Title: I79_004066 (Vesicle transport through interaction with t-SNAREs-like 1B), Cricetulus griseus

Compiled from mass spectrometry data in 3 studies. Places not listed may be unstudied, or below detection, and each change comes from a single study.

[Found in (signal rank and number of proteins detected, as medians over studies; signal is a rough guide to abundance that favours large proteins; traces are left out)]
  CHO-K1GS cells | #1400 of 4700 (1 study)
  CHO-K1 cells | #2500 of 5000 (2 studies, 1400 to 3700)

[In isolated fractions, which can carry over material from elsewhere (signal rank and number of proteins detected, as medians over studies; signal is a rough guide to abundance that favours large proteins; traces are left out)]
  CHO cells, subcellular fractions pooled | #1000 of 4600 (1 study)